**rplY – Large ribosomal subunit protein bL25, Zymomonas mobilis**

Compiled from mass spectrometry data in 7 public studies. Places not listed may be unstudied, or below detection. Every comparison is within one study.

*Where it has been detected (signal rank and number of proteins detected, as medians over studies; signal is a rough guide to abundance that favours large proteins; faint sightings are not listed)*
cultured cells | rank 35 of 1500 (7 studies, 27 to 48)

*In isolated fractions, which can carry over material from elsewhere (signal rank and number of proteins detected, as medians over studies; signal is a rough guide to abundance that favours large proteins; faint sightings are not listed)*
cultured cells, culture medium | rank 57 of 1200 (1 study)

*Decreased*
cell pellets of Zymomonas mobilis ZM4 expressing Caulobacter crescentus glycosyl hydrolase GH3 | cellobiose-adapted growth vs glucose growth | 1.8× (n=3)
extracellular fraction (culture supernatant) of Zymomonas mobilis ZM4 expressing Caulobacter crescentus glycosyl hydrolase GH3 | cellobiose-adapted growth vs glucose growth | 2.8× (n=3)
Zymomonas mobilis ZM4 cells grown in rich medium with glucose | aerobic vs anaerobic growth, rich medium, stationary phase | 1.6× (n=3)